# Egr3 Early growth response protein 3, Mus musculus

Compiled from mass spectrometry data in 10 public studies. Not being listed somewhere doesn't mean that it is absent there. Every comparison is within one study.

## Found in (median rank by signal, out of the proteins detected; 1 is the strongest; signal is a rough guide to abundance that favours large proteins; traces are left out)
CD4+ T cells  #3600 of 6100 (1 study)
immortalized bone marrow-derived macrophages  #3500 of 5100 (1 study)
brain  #3900 of 5800 (1 study)

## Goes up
activated vs naive [primary B cells from mouse lymph nodes]: 6-fold (n=3)
anti-CD40 (40 h) vs naive [B cells purified from lymph nodes of adult C57BL/6 mice]: 2-fold (n=3)
anti-IgM (40 h) vs naive [B cells purified from lymph nodes of adult C57BL/6 mice]: 2.2-fold (n=3)
anti-IgM + anti-CD40 (40 h) vs naive [B cells purified from lymph nodes of adult C57BL/6 mice]: 2.1-fold (n=3)
anti-IgM + anti-CD40 + IL-4 (40 h) vs naive [B cells purified from lymph nodes of adult C57BL/6 mice]: 1.9-fold (n=3)
anti-IgM + IL-4 (40 h) vs naive [B cells purified from lymph nodes of adult C57BL/6 mice]: 2.7-fold (n=3)
CD3/CD28 activation for 24 h vs non-stimulated, empty vector [primary CD4+ T cells from mice transduced with an empty vector]: quantified only in Control 24 h (n=4)
CD3/CD28 activation for 48 h vs non-stimulated, empty vector [primary CD4+ T cells from mice transduced with an empty vector]: quantified only in Control 48 h (n=4)
CD3/CD28 stimulation for 48 h vs not stimulated, Foxk1 knockout [CD8+ T cells from wild-type mice]: 2.7-fold (n=4)
4.5 h anti-CD3 restimulation vs IL-2 only, Usp30 knockout [in vitro activated cytotoxic T lymphocytes from mouse, maintained in IL-2]: 140-fold (n=4)
anti-CD3 restimulation (4.5 h) vs IL-2 maintained unstimulated, both untreated [mouse cytotoxic T lymphocytes (CD8+ effector T cells) expanded in culture]: 9-fold (n=4)
Elp3 knockout vs control, both DMSO [mouse EPP2 pancreatic cancer cells with doxycycline-induced Cas9]: 1.8-fold (n=5)
50 nM rapamycin (40 h) vs DMSO in control cells [mouse EPP2 pancreatic cancer cells with doxycycline-induced Cas9]: 2-fold (n=5)
50 nM rapamycin (40 h) vs DMSO in Ctu1 knockout cells [mouse EPP2 pancreatic cancer cells with doxycycline-induced Cas9]: 1.7-fold (n=5)
IL-4 vs untreated [cultured primary mouse mast cells]: 2.8-fold (n=4)
IgE and IL-4 vs untreated [cultured primary mouse mast cells]: 2.6-fold (n=4)
IgE, IL-4 and IL-33 vs untreated [cultured primary mouse mast cells]: 1.6-fold (n=4)
CpG vs mock [MutuDC dendritic cell line from mouse]: 2.5-fold (n=3)
bafilomycin A1 vs mock [MutuDC dendritic cell line from mouse]: 8.1-fold (n=3)

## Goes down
MYCi361 vs untreated, both activated [primary B cells from mouse lymph nodes]: 1.8-fold (n=3)
cycloheximide vs none, during 4.5 h anti-CD3 restimulation, wild type [in vitro activated cytotoxic T lymphocytes from mouse, maintained in IL-2]: 26-fold (n=4)
cycloheximide vs none, during 4.5 h anti-CD3 restimulation, Usp30 knockout [in vitro activated cytotoxic T lymphocytes from mouse, maintained in IL-2]: 86-fold (n=4)
IgE and IL-33 vs untreated [cultured primary mouse mast cells]: 2.7-fold (n=4)